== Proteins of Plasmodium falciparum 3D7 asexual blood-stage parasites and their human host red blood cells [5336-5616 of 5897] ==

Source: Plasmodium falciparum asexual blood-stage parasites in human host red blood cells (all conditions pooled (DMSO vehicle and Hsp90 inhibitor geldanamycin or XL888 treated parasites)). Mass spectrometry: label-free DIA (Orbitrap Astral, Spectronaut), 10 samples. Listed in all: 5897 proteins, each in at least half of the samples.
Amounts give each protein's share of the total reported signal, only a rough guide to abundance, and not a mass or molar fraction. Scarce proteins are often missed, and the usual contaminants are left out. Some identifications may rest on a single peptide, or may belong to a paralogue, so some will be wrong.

* CNN3 (Calponin-3) from Homo sapiens; 10 ppm, found in 9 of 10
* PF3D7_1455300 (Pv-fam-g protein) from Plasmodium falciparum; 10 ppm
* PF3D7_1421600 (Uncharacterized protein) from Plasmodium falciparum; 10 ppm
* PF3D7_1101100 (Rifin) from Plasmodium falciparum; 10 ppm, found in 9 of 10
* PF3D7_1312000 (Malonyl CoA-acyl carrier protein transacylase) from Plasmodium falciparum; 10 ppm, found in 8 of 10
* PF3D7_0619300 (Uncharacterized protein) from Plasmodium falciparum; 10 ppm
* PF3D7_0725400 (Uncharacterized protein) from Plasmodium falciparum; 10 ppm, found in 8 of 10
* PF3D7_1211500 (Mitochondrial ribosomal protein S18, putative) from Plasmodium falciparum; 10 ppm
* SPTBN2 (Spectrin beta chain, non-erythrocytic 2) from Homo sapiens; 10 ppm
* PLEK (Pleckstrin) from Homo sapiens; 10 ppm, found in 9 of 10
* PF3D7_1038500 (Uncharacterized protein) from Plasmodium falciparum; 10 ppm
* MTURN (Maturin) from Homo sapiens; 10 ppm
* LRRC25 (Leucine-rich repeat-containing protein 25) from Homo sapiens; 10 ppm
* PF3D7_0302200 (Cytoadherence linked asexual protein 3.2) from Plasmodium falciparum; 10 ppm, found in 9 of 10
* GSK3A (Glycogen synthase kinase-3 alpha) from Homo sapiens; 10 ppm, found in 8 of 10
* PF3D7_0817200 (Uncharacterized protein) from Plasmodium falciparum; 10 ppm
* SQOR (Sulfide:quinone oxidoreductase, mitochondrial) from Homo sapiens; 10 ppm, found in 7 of 10
* TOM1 (Target of Myb1 membrane trafficking protein) from Homo sapiens; 10 ppm
* YIPF5 (Protein YIPF5) from Homo sapiens; 10 ppm
* PF3D7_1343100 (Uncharacterized protein) from Plasmodium falciparum; 10 ppm, found in 7 of 10
* PF3D7_0512500 (Heptatricopeptide repeat-containing protein) from Plasmodium falciparum; 10 ppm, found in 6 of 10
* PF3D7_1216100 (Uncharacterized protein) from Plasmodium falciparum; 10 ppm
* TAPT1 (Transmembrane anterior posterior transformation protein 1 homolog) from Homo sapiens; 10 ppm
* PF3D7_0416600 (Prohibitin-like protein PHBL, putative) from Plasmodium falciparum; 10 ppm, found in 9 of 10
* PDHB (Pyruvate dehydrogenase E1 component subunit beta, mitochondrial) from Homo sapiens; 10 ppm, found in 8 of 10
* PF3D7_0109850 (Phosphatidate cytidylyltransferase, putative) from Plasmodium falciparum; 10 ppm
* PF3D7_0924000 (Patatin-like phospholipase, putative) from Plasmodium falciparum; 10 ppm
* CALU (Calumenin) from Homo sapiens; 10 ppm
* ALG11 (GDP-Man:Man(3)GlcNAc(2)-PP-Dol alpha-1,2-mannosyltransferase) from Homo sapiens; 10 ppm
* PF3D7_1428500 (Protein kinase, putative) from Plasmodium falciparum; 10 ppm, found in 8 of 10
* PF3D7_1363500 (CCR4 domain-containing protein 2, putative) from Plasmodium falciparum; 10 ppm, found in 9 of 10
* PF3D7_0711200 (Heptatricopeptide repeat-containing protein) from Plasmodium falciparum; 10 ppm
* PF3D7_1248800 (Plasmodium RESA N-terminal domain-containing protein) from Plasmodium falciparum; 10 ppm, found in 9 of 10
* PF3D7_1476200 (Plasmodium RESA N-terminal domain-containing protein) from Plasmodium falciparum; 10 ppm
* ARSA (Arylsulfatase A) from Homo sapiens; 10 ppm, found in 5 of 10
* PF3D7_0203600 (Uncharacterized protein) from Plasmodium falciparum; 10 ppm, found in 9 of 10
* PF3D7_1220300 (Cell cycle associated protein, putative) from Plasmodium falciparum; 10 ppm
* PARP1 (Poly [ADP-ribose] polymerase 1) from Homo sapiens; 9.9 ppm, found in 7 of 10
* CIAO1 (Probable cytosolic iron-sulfur protein assembly protein CIAO1) from Homo sapiens; 9.9 ppm
* AAK1 (AP2-associated protein kinase 1) from Homo sapiens; 9.9 ppm, found in 6 of 10
* EPN1 (Epsin-1) from Homo sapiens; 9.9 ppm
* CKAP4 (Cytoskeleton-associated protein 4) from Homo sapiens; 9.9 ppm
* ANO6 (Anoctamin-6) from Homo sapiens; 9.9 ppm
* PF3D7_1300400 (Rifin) from Plasmodium falciparum; 9.9 ppm, found in 9 of 10
* PF3D7_0710900 (50S ribosomal protein L1, mitochondrial, putative) from Plasmodium falciparum; 9.9 ppm
* PF3D7_1110600 (Large ribosomal subunit protein uL11m) from Plasmodium falciparum; 9.9 ppm, found in 9 of 10
* MNDA (Myeloid cell nuclear differentiation antigen) from Homo sapiens; 9.9 ppm
* PCYT1A/PCYT1B (Choline-phosphate cytidylyltransferase A) from Homo sapiens; 9.9 ppm
* PF3D7_1147600 (NYN domain-containing protein) from Plasmodium falciparum; 9.9 ppm
* PF3D7_0832400 (Stevor) from Plasmodium falciparum; 9.8 ppm
* VPS26B (Vacuolar protein sorting-associated protein 26B) from Homo sapiens; 9.8 ppm
* PF3D7_1028700 (Merozoite TRAP-like protein) from Plasmodium falciparum; 9.8 ppm
* RDH14 (Retinol dehydrogenase 14) from Homo sapiens; 9.8 ppm, found in 5 of 10
* JAGN1 (Protein jagunal homolog 1) from Homo sapiens; 9.8 ppm
* PF3D7_0917100 (DNA-(apurinic or apyrimidinic site) lyase) from Plasmodium falciparum; 9.8 ppm, found in 9 of 10
* PF3D7_1439500 (Oocyst rupture protein 2, putative) from Plasmodium falciparum; 9.8 ppm, found in 8 of 10
* TES (Testin) from Homo sapiens; 9.7 ppm, found in 9 of 10
* HNRNPA0 (Heterogeneous nuclear ribonucleoprotein A0) from Homo sapiens; 9.7 ppm, found in 8 of 10
* NDUFA5 (NADH dehydrogenase [ubiquinone] 1 alpha subcomplex subunit 5) from Homo sapiens; 9.7 ppm, found in 9 of 10
* PF3D7_1479700 (Rifin) from Plasmodium falciparum; 9.7 ppm, found in 8 of 10
* BAG5 (BAG family molecular chaperone regulator 5) from Homo sapiens; 9.7 ppm
* FH (Fumarate hydratase, mitochondrial) from Homo sapiens; 9.7 ppm
* PF3D7_0727600 (Heptatricopeptide repeat-containing protein) from Plasmodium falciparum; 9.7 ppm
* SIRT5 (NAD-dependent protein deacylase sirtuin-5, mitochondrial) from Homo sapiens; 9.7 ppm, found in 9 of 10
* PF3D7_0314300 (Derlin) from Plasmodium falciparum; 9.7 ppm, found in 7 of 10
* PF3D7_1252800 (Plasmodium RESA N-terminal domain-containing protein) from Plasmodium falciparum; 9.7 ppm
* RPL17 (Large ribosomal subunit protein uL22) from Homo sapiens; 9.7 ppm
* HMGB1P1/HMGB1 (High mobility group protein B1-like 1) from Homo sapiens; 9.7 ppm
* AP3B1 (AP-3 complex subunit beta-1) from Homo sapiens; 9.7 ppm
* H1-0 (Histone H1.0) from Homo sapiens; 9.7 ppm, found in 8 of 10
* PF3D7_0502800 (DnaJ protein, putative) from Plasmodium falciparum; 9.7 ppm, found in 8 of 10
* PF3D7_1138000 (Sox C-terminal domain-containing protein) from Plasmodium falciparum; 9.7 ppm, found in 8 of 10
* PTPN11 (Tyrosine-protein phosphatase non-receptor type 11) from Homo sapiens; 9.7 ppm
* CORO1C (Coronin-1C) from Homo sapiens; 9.7 ppm, found in 9 of 10
* PRKAR2A (cAMP-dependent protein kinase type II-alpha regulatory subunit) from Homo sapiens; 9.7 ppm
* PF3D7_1346600 (DUF6827 domain-containing protein) from Plasmodium falciparum; 9.7 ppm, found in 8 of 10
* CIRBP (Cold-inducible RNA-binding protein) from Homo sapiens; 9.6 ppm, found in 6 of 10
* NMI (N-myc-interactor) from Homo sapiens; 9.6 ppm, found in 8 of 10
* TMEM41A (Transmembrane protein 41A) from Homo sapiens; 9.6 ppm, found in 8 of 10
* MIB1 (E3 ubiquitin-protein ligase MIB1) from Homo sapiens; 9.6 ppm
* TBCD (Tubulin-specific chaperone D) from Homo sapiens; 9.6 ppm, found in 7 of 10
* DLD (Dihydrolipoyl dehydrogenase, mitochondrial) from Homo sapiens; 9.6 ppm, found in 7 of 10
* PF3D7_0713900 (Zinc finger protein) from Plasmodium falciparum; 9.6 ppm
* PF3D7_0508100 (SET domain protein, putative) from Plasmodium falciparum; 9.6 ppm, found in 8 of 10
* PF3D7_0407700 (Uncharacterized protein) from Plasmodium falciparum; 9.6 ppm
* PTPN23 (Tyrosine-protein phosphatase non-receptor type 23) from Homo sapiens; 9.6 ppm
* PF3D7_0522000 (Uncharacterized protein) from Plasmodium falciparum; 9.5 ppm, found in 8 of 10
* PF3D7_1457400 (Uncharacterized protein) from Plasmodium falciparum; 9.5 ppm
* PF3D7_1022200 (Protein RFT1 homolog) from Plasmodium falciparum; 9.5 ppm, found in 8 of 10
* PF3D7_0902000 (non-specific serine/threonine protein kinase) from Plasmodium falciparum; 9.5 ppm, found in 9 of 10
* PF3D7_0802500 (Inositol 5-phosphatase, putative) from Plasmodium falciparum; 9.5 ppm
* PF3D7_1432900 (SF-assemblin, putative) from Plasmodium falciparum; 9.5 ppm, found in 9 of 10
* PF3D7_1129700 (Plasmodium RESA N-terminal domain-containing protein) from Plasmodium falciparum; 9.5 ppm, found in 5 of 10
* PF3D7_1017100 (Rhoptry neck protein 12) from Plasmodium falciparum; 9.5 ppm
* PF3D7_1346900 (Uncharacterized protein) from Plasmodium falciparum; 9.5 ppm, found in 7 of 10
* PF3D7_1210500 (Uncharacterized protein) from Plasmodium falciparum; 9.5 ppm, found in 8 of 10
* RALY (RNA-binding protein Raly) from Homo sapiens; 9.5 ppm, found in 9 of 10
* ACTN4/ACTN1 (Alpha-actinin-4) from Homo sapiens; 9.4 ppm, found in 9 of 10
* GID8 (Glucose-induced degradation protein 8 homolog) from Homo sapiens; 9.4 ppm
* SNX3 (Sorting nexin-3) from Homo sapiens; 9.4 ppm
* PF3D7_0613900 (Myosin E, putative) from Plasmodium falciparum; 9.4 ppm
* PF3D7_1021000 (Uncharacterized protein) from Plasmodium falciparum; 9.4 ppm, found in 8 of 10
* PF3D7_0710400 (DNA repair protein RAD14, putative) from Plasmodium falciparum; 9.3 ppm, found in 8 of 10
* ERO1A (ERO1-like protein alpha) from Homo sapiens; 9.3 ppm
* PF3D7_1142300 (C2 domain-containing protein) from Plasmodium falciparum; 9.3 ppm
* RAP2C (Ras-related protein Rap-2c) from Homo sapiens; 9.3 ppm
* PF3D7_0927700 (Serine/threonine-protein phosphatase) from Plasmodium falciparum; 9.3 ppm
* RPS20 (Small ribosomal subunit protein uS10) from Homo sapiens; 9.3 ppm, found in 6 of 10
* SLC16A7 (Monocarboxylate transporter 2) from Homo sapiens; 9.3 ppm, found in 9 of 10
* PF3D7_0918700 (Uncharacterized protein) from Plasmodium falciparum; 9.3 ppm
* PF3D7_0526400 (Uncharacterized protein) from Plasmodium falciparum; 9.3 ppm, found in 9 of 10
* PF3D7_1204500 (Uncharacterized protein) from Plasmodium falciparum; 9.3 ppm, found in 8 of 10
* RTCB (RNA-splicing ligase RtcB homolog) from Homo sapiens; 9.3 ppm, found in 5 of 10
* ARFGAP1 (ADP-ribosylation factor GTPase-activating protein 1) from Homo sapiens; 9.3 ppm
* PFA0635c (Uncharacterized protein PFA0635c) from Plasmodium falciparum; 9.3 ppm
* ACAA2 (3-ketoacyl-CoA thiolase, mitochondrial) from Homo sapiens; 9.3 ppm, found in 9 of 10
* CEMIP2 (Cell surface hyaluronidase CEMIP2) from Homo sapiens; 9.2 ppm, found in 7 of 10
* STXBP1 (Syntaxin-binding protein 1) from Homo sapiens; 9.2 ppm
* PF3D7_1030800 (Calmodulin, putative) from Plasmodium falciparum; 9.2 ppm, found in 9 of 10
* PF3D7_0929300 (Uncharacterized protein) from Plasmodium falciparum; 9.2 ppm
* PF3D7_0808450 (Protein MPODD, putative) from Plasmodium falciparum; 9.2 ppm, found in 7 of 10
* RPS6KA1 (Ribosomal protein S6 kinase alpha-1) from Homo sapiens; 9.2 ppm
* LAMP2 (Lysosome-associated membrane glycoprotein 2) from Homo sapiens; 9.2 ppm, found in 8 of 10
* ADPGK (ADP-dependent glucokinase) from Homo sapiens; 9.2 ppm
* PF3D7_0901300 (Rifin) from Plasmodium falciparum; 9.2 ppm, found in 7 of 10
* GAK (Cyclin-G-associated kinase) from Homo sapiens; 9.1 ppm, found in 9 of 10
* PF3D7_1024700 (DNA double-strand break repair Rad50 ATPase) from Plasmodium falciparum; 9.1 ppm, found in 9 of 10
* MAP2K4 (Dual specificity mitogen-activated protein kinase kinase 4) from Homo sapiens; 9.1 ppm
* PF3D7_0902500 (non-specific serine/threonine protein kinase) from Plasmodium falciparum; 9.1 ppm, found in 9 of 10
* UBTFL6 (Putative upstream-binding factor 1-like protein 6) from Homo sapiens; 9.1 ppm
* SDHA (Succinate dehydrogenase [ubiquinone] flavoprotein subunit, mitochondrial) from Homo sapiens; 9.1 ppm
* SND1 (Staphylococcal nuclease domain-containing protein 1) from Homo sapiens; 9.1 ppm, found in 6 of 10
* DOCK2 (Dedicator of cytokinesis protein 2) from Homo sapiens; 9.1 ppm
* SLC31A1 (High affinity copper uptake protein 1) from Homo sapiens; 9.1 ppm, found in 8 of 10
* PF3D7_1220600 (Uncharacterized protein) from Plasmodium falciparum; 9 ppm
* MCA2 (Metacaspase-2) from Plasmodium falciparum; 9 ppm
* PF3D7_1430600 (Endonuclease/exonuclease/phosphatase family protein, putative) from Plasmodium falciparum; 9 ppm
* PF3D7_1436100 (Potassium channel domain-containing protein) from Plasmodium falciparum; 9 ppm
* PF3D7_1233700 (Homocysteine S-methyltransferase, putative) from Plasmodium falciparum; 9 ppm, found in 8 of 10
* PF3D7_0728100 (Anaphase-promoting complex subunit 1, putative) from Plasmodium falciparum; 9 ppm
* PYM1 (Partner of Y14 and mago) from Homo sapiens; 9 ppm
* PF3D7_1225400 (rRNA-processing protein, putative) from Plasmodium falciparum; 9 ppm, found in 9 of 10
* CNNM2 (Metal transporter CNNM2) from Homo sapiens; 9 ppm
* PF3D7_1011300 (Protein ARV) from Plasmodium falciparum; 9 ppm, found in 8 of 10
* SLC27A4 (Long-chain fatty acid transport protein 4) from Homo sapiens; 9 ppm
* PF3D7_1136200 (Uncharacterized protein) from Plasmodium falciparum; 9 ppm, found in 8 of 10
* ATP2A3 (Sarcoplasmic/endoplasmic reticulum calcium ATPase 3) from Homo sapiens; 8.9 ppm, found in 8 of 10
* XPOT (Exportin-T) from Homo sapiens; 8.9 ppm
* PF3D7_0710500 (Uncharacterized protein) from Plasmodium falciparum; 8.9 ppm
* PF3D7_1025900 (Uncharacterized protein) from Plasmodium falciparum; 8.9 ppm, found in 9 of 10
* PF3D7_1120900 (Heat shock factor-binding protein 1) from Plasmodium falciparum; 8.9 ppm, found in 9 of 10
* PF3D7_1204200 (DNA recombination and repair protein Rad51-like C-terminal domain-containing protein) from Plasmodium falciparum; 8.9 ppm
* PF3D7_1106100 (Apicoplast ribosomal protein S15, putative) from Plasmodium falciparum; 8.9 ppm
* MTM1 (Myotubularin) from Homo sapiens; 8.9 ppm, found in 9 of 10
* ARHGAP45 (Rho GTPase-activating protein 45) from Homo sapiens; 8.8 ppm, found in 9 of 10
* CCDC28A (Coiled-coil domain-containing protein 28A) from Homo sapiens; 8.8 ppm, found in 8 of 10
* SH3GLB1 (Endophilin-B1) from Homo sapiens; 8.8 ppm
* SPTLC1 (Serine palmitoyltransferase 1) from Homo sapiens; 8.8 ppm, found in 8 of 10
* PF3D7_1320100 (ATP-dependent Clp protease adapter protein ClpS) from Plasmodium falciparum; 8.8 ppm, found in 7 of 10
* PF3D7_1305100 (Protein AMR3) from Plasmodium falciparum; 8.8 ppm
* PF3D7_0807100 (RNA helicase) from Plasmodium falciparum; 8.8 ppm
* HCFC1 (Host cell factor 1) from Homo sapiens; 8.8 ppm, found in 9 of 10
* TLN2 (Talin-2) from Homo sapiens; 8.8 ppm
* PF3D7_0732900 (Rifin) from Plasmodium falciparum; 8.7 ppm, found in 9 of 10
* PF3D7_1446400 (Pyruvate dehydrogenase E1 component subunit beta) from Plasmodium falciparum; 8.7 ppm, found in 8 of 10
* GGH (Gamma-glutamyl hydrolase) from Homo sapiens; 8.7 ppm
* BABAM1 (BRISC and BRCA1-A complex member 1) from Homo sapiens; 8.7 ppm, found in 9 of 10
* PGP (Glycerol-3-phosphate phosphatase) from Homo sapiens; 8.7 ppm, found in 9 of 10
* NELFB (Negative elongation factor B) from Homo sapiens; 8.7 ppm, found in 9 of 10
* PF3D7_1456200 (t-SNARE coiled-coil homology domain-containing protein) from Plasmodium falciparum; 8.6 ppm
* AP1G1 (AP-1 complex subunit gamma-1) from Homo sapiens; 8.6 ppm
* PF3D7_0529100 (Thioredoxin-like protein, putative) from Plasmodium falciparum; 8.6 ppm, found in 8 of 10
* ANAPC4 (Anaphase-promoting complex subunit 4) from Homo sapiens; 8.6 ppm, found in 7 of 10
* ACAT1 (Acetyl-CoA acetyltransferase, mitochondrial) from Homo sapiens; 8.6 ppm
* CREG1 (Protein CREG1) from Homo sapiens; 8.6 ppm, found in 7 of 10
* RABEP1 (Rab GTPase-binding effector protein 1) from Homo sapiens; 8.6 ppm
* PF3D7_0933300 (Uncharacterized protein) from Plasmodium falciparum; 8.6 ppm, found in 8 of 10
* PSAP (Prosaposin) from Homo sapiens; 8.5 ppm
* HDAC6 (Protein deacetylase HDAC6) from Homo sapiens; 8.5 ppm, found in 9 of 10
* HMGN1 (Non-histone chromosomal protein HMG-14) from Homo sapiens; 8.5 ppm, found in 9 of 10
* PARP10 (Protein mono-ADP-ribosyltransferase PARP10) from Homo sapiens; 8.5 ppm, found in 9 of 10
* MTMR14 (Phosphatidylinositol-3,5-bisphosphate 3-phosphatase MTMR14) from Homo sapiens; 8.5 ppm, found in 8 of 10
* FNTA (Protein farnesyltransferase/geranylgeranyltransferase type-1 subunit alpha) from Homo sapiens; 8.5 ppm, found in 8 of 10
* PF3D7_1330100 (Uncharacterized protein) from Plasmodium falciparum; 8.5 ppm, found in 8 of 10
* PF3D7_1350400 (Ubiquitin-activating enzyme E1, putative) from Plasmodium falciparum; 8.5 ppm, found in 7 of 10
* VPS33B (Vacuolar protein sorting-associated protein 33B) from Homo sapiens; 8.5 ppm
* PF3D7_1425400 (DEAD/DEAH box helicase, putative) from Plasmodium falciparum; 8.4 ppm, found in 9 of 10
* PF3D7_API03600 (Chaperone protein ClpM) from Plasmodium falciparum; 8.4 ppm, found in 8 of 10
* UBLCP1 (Ubiquitin-like domain-containing CTD phosphatase 1) from Homo sapiens; 8.4 ppm
* PF3D7_1320700 (PH domain-containing protein) from Plasmodium falciparum; 8.4 ppm
* STX18 (Syntaxin-18) from Homo sapiens; 8.4 ppm
* MTDH (Protein LYRIC) from Homo sapiens; 8.4 ppm
* HNRNPUL2 (Heterogeneous nuclear ribonucleoprotein U-like protein 2) from Homo sapiens; 8.4 ppm, found in 8 of 10
* C2CD2 (C2 domain-containing protein 2) from Homo sapiens; 8.4 ppm
* PDEalpha (cGMP-specific 3',5'-cyclic phosphodiesterase alpha) from Plasmodium falciparum; 8.4 ppm, found in 9 of 10
* PF3D7_1031100 (Uncharacterized protein) from Plasmodium falciparum; 8.3 ppm, found in 9 of 10
* PF3D7_0530900 (Formin 1) from Plasmodium falciparum; 8.3 ppm, found in 6 of 10
* PF3D7_1000600 (Rifin) from Plasmodium falciparum; 8.2 ppm, found in 8 of 10
* PF3D7_0802900 (Plasmodium falciparum erythrocyte membrane protein 1 acidic terminal segment domain-containing protein) from Plasmodium falciparum; 8.2 ppm
* PF3D7_0109300 (Elongation of fatty acids protein) from Plasmodium falciparum; 8.2 ppm, found in 9 of 10
* PF3D7_1133700 (FHA domain-containing protein, putative) from Plasmodium falciparum; 8.2 ppm
* ERMP1 (Endoplasmic reticulum metallopeptidase 1) from Homo sapiens; 8.2 ppm, found in 9 of 10
* NR1I3 (Nuclear receptor subfamily 1 group I member 3) from Homo sapiens; 8.2 ppm, found in 8 of 10
* PF3D7_0208300 (Uncharacterized protein) from Plasmodium falciparum; 8.2 ppm
* OGFR (Opioid growth factor receptor) from Homo sapiens; 8.2 ppm, found in 9 of 10
* PF3D7_1245000 (5-formyltetrahydrofolate cyclo-ligase) from Plasmodium falciparum; 8.2 ppm, found in 7 of 10
* PF3D7_0323200 (Uncharacterized protein) from Plasmodium falciparum; 8.1 ppm
* FYN (Tyrosine-protein kinase Fyn) from Homo sapiens; 8.1 ppm, found in 8 of 10
* MAT2B (Methionine adenosyltransferase 2 subunit beta) from Homo sapiens; 8.1 ppm
* PF3D7_1329900 (Heptatricopeptide repeat-containing protein) from Plasmodium falciparum; 8.1 ppm
* SPATA33 (Spermatogenesis-associated protein 33) from Homo sapiens; 8.1 ppm, found in 7 of 10
* ZFPL1 (Zinc finger protein-like 1) from Homo sapiens; 8.1 ppm, found in 8 of 10
* IFIT5 (Interferon-induced protein with tetratricopeptide repeats 5) from Homo sapiens; 8.1 ppm
* PF3D7_1008200 (Endonuclease, putative) from Plasmodium falciparum; 8 ppm, found in 6 of 10
* PF3D7_0203300 (ERCC1 nucleotide excision repair protein, putative) from Plasmodium falciparum; 8 ppm, found in 7 of 10
* NDUFA12 (NADH dehydrogenase [ubiquinone] 1 alpha subcomplex subunit 12) from Homo sapiens; 8 ppm, found in 8 of 10
* CORO1B (Coronin-1B) from Homo sapiens; 8 ppm, found in 9 of 10
* PRKAR2B (cAMP-dependent protein kinase type II-beta regulatory subunit) from Homo sapiens; 8 ppm, found in 9 of 10
* PF3D7_1230600 (Sun-family protein, putative) from Plasmodium falciparum; 7.9 ppm
* PF3D7_1322600 (Uncharacterized protein) from Plasmodium falciparum; 7.9 ppm, found in 8 of 10
* PI4KA (Phosphatidylinositol 4-kinase alpha) from Homo sapiens; 7.9 ppm
* NAXD (ATP-dependent (S)-NAD(P)H-hydrate dehydratase) from Homo sapiens; 7.9 ppm
* MDP1 (Magnesium-dependent phosphatase 1) from Homo sapiens; 7.9 ppm, found in 8 of 10
* PF3D7_1012000 (RING zinc finger protein, putative) from Plasmodium falciparum; 7.9 ppm, found in 6 of 10
* PF3D7_0615300 (GPI-anchored wall transfer protein 1, putative) from Plasmodium falciparum; 7.9 ppm
* PF3D7_0824700 (Lipase maturation factor 2) from Plasmodium falciparum; 7.8 ppm, found in 8 of 10
* NDUFA9 (NADH dehydrogenase [ubiquinone] 1 alpha subcomplex subunit 9, mitochondrial) from Homo sapiens; 7.8 ppm
* RPL26/RPL26L1 (Large ribosomal subunit protein uL24) from Homo sapiens; 7.8 ppm, found in 6 of 10
* TXNDC12 (Thioredoxin domain-containing protein 12) from Homo sapiens; 7.8 ppm, found in 7 of 10
* PRCP (Lysosomal Pro-X carboxypeptidase) from Homo sapiens; 7.8 ppm, found in 9 of 10
* SFPQ (Splicing factor, proline- and glutamine-rich) from Homo sapiens; 7.8 ppm, found in 9 of 10
* TNPO2 (Transportin-2) from Homo sapiens; 7.8 ppm, found in 8 of 10
* SRM (Spermidine synthase) from Homo sapiens; 7.8 ppm, found in 6 of 10
* PF3D7_0632700 (Rifin) from Plasmodium falciparum; 7.8 ppm
* NONO (Non-POU domain-containing octamer-binding protein) from Homo sapiens; 7.8 ppm, found in 7 of 10
* PF3D7_1474300 (DNA repair metallo-beta-lactamase protein, putative) from Plasmodium falciparum; 7.7 ppm, found in 8 of 10
* SETSIP/SET (Protein SETSIP) from Homo sapiens; 7.7 ppm, found in 7 of 10
* PF3D7_1106400 (Uncharacterized protein) from Plasmodium falciparum; 7.7 ppm
* PIK3AP1 (Phosphoinositide 3-kinase adapter protein 1) from Homo sapiens; 7.7 ppm
* RPL38 (Large ribosomal subunit protein eL38) from Homo sapiens; 7.7 ppm, found in 9 of 10
* ARSB (Arylsulfatase B) from Homo sapiens; 7.7 ppm, found in 7 of 10
* PF3D7_1361700 (Cytochrome c oxidase polypeptide II) from Plasmodium falciparum; 7.7 ppm, found in 8 of 10
* PF3D7_0308100 (Zinc finger protein, putative) from Plasmodium falciparum; 7.7 ppm, found in 7 of 10
* PF3D7_1255200 (Erythrocyte membrane protein 1, PfEMP1) from Plasmodium falciparum; 7.6 ppm, found in 8 of 10
* SLC39A7 (Zinc transporter SLC39A7) from Homo sapiens; 7.6 ppm
* WDR48 (WD repeat-containing protein 48) from Homo sapiens; 7.6 ppm, found in 8 of 10
* PF3D7_1131300 (Uncharacterized protein) from Plasmodium falciparum; 7.5 ppm, found in 9 of 10
* RABGAP1L (Rab GTPase-activating protein 1-like) from Homo sapiens; 7.5 ppm, found in 9 of 10
* PF3D7_0806400 (N-acetylglucosaminyldiphosphodolichol N-acetylglucosaminyltransferase) from Plasmodium falciparum; 7.5 ppm, found in 9 of 10
* PF3D7_1326500 (Uncharacterized protein) from Plasmodium falciparum; 7.5 ppm
* PF3D7_0829600 (Early transcribed membrane protein 8) from Plasmodium falciparum; 7.5 ppm, found in 5 of 10
* PF3D7_0903000 (Transmembrane protein) from Plasmodium falciparum; 7.5 ppm, found in 9 of 10
* PF3D7_0404700 (Dipeptidyl peptidase 1) from Plasmodium falciparum; 7.5 ppm, found in 9 of 10
* LAMTOR5 (Ragulator complex protein LAMTOR5) from Homo sapiens; 7.5 ppm, found in 7 of 10
* NTH1 (Endonuclease III homolog) from Plasmodium falciparum; 7.5 ppm
* PTPN6 (Tyrosine-protein phosphatase non-receptor type 6) from Homo sapiens; 7.4 ppm
* PLS1 (Plastin-1) from Homo sapiens; 7.4 ppm, found in 8 of 10
* PF3D7_1215600 (Succinate dehydrogenase assembly factor 4, mitochondrial) from Plasmodium falciparum; 7.4 ppm, found in 6 of 10
* PF3D7_1337900 (Transcription factor TFIIIC triple barrel domain-containing protein) from Plasmodium falciparum; 7.4 ppm
* SEC23A (Protein transport protein Sec23A) from Homo sapiens; 7.4 ppm
* PF3D7_1247000.2 (F-box only protein 9 homolog, putative) from Plasmodium falciparum; 7.4 ppm, found in 6 of 10
* PF3D7_0721700 (Secreted ookinete protein, putative) from Plasmodium falciparum; 7.4 ppm, found in 7 of 10
* CDK5 (Cyclin-dependent kinase 5) from Homo sapiens; 7.4 ppm, found in 9 of 10
* TRIM28 (Transcription intermediary factor 1-beta) from Homo sapiens; 7.4 ppm, found in 9 of 10
* ITGB6 (Integrin beta-6) from Homo sapiens; 7.4 ppm, found in 7 of 10
* MEMO1 (Protein MEMO1) from Homo sapiens; 7.4 ppm
* RPS3 (Small ribosomal subunit protein uS3) from Homo sapiens; 7.3 ppm, found in 8 of 10
* HLA-DRA/HLA-DQA2 (HLA class II histocompatibility antigen, DR alpha chain) from Homo sapiens; 7.3 ppm, found in 9 of 10
* PF3D7_1232400 (CWC16 domain-containing protein, putative) from Plasmodium falciparum; 7.3 ppm, found in 9 of 10
* DCAF7 (DDB1- and CUL4-associated factor 7) from Homo sapiens; 7.3 ppm, found in 7 of 10
* RPS26 (Small ribosomal subunit protein eS26) from Homo sapiens; 7.3 ppm, found in 8 of 10
* PF3D7_0823000 (Serine/threonine protein kinase VPS15, putative) from Plasmodium falciparum; 7.3 ppm
* PF3D7_0803200 (Filament assembling protein, putative) from Plasmodium falciparum; 7.3 ppm, found in 9 of 10
* PF3D7_0928800 (non-specific serine/threonine protein kinase) from Plasmodium falciparum; 7.3 ppm, found in 7 of 10
* PF3D7_1140400 (Uncharacterized protein) from Plasmodium falciparum; 7.3 ppm, found in 9 of 10
* PF3D7_1426600 (Uncharacterized protein) from Plasmodium falciparum; 7.3 ppm
* PF3D7_0903300 (Uncharacterized protein) from Plasmodium falciparum; 7.3 ppm
* DAD1 (Dolichyl-diphosphooligosaccharide--protein glycosyltransferase subunit DAD1) from Homo sapiens; 7.2 ppm, found in 5 of 10
* HEBP2 (Heme-binding protein 2) from Homo sapiens; 7.2 ppm
* PF3D7_0208400 (Phosphatase) from Plasmodium falciparum; 7.2 ppm, found in 8 of 10
* PF3D7_1334400 (MSP7-like protein) from Plasmodium falciparum; 7.2 ppm, found in 7 of 10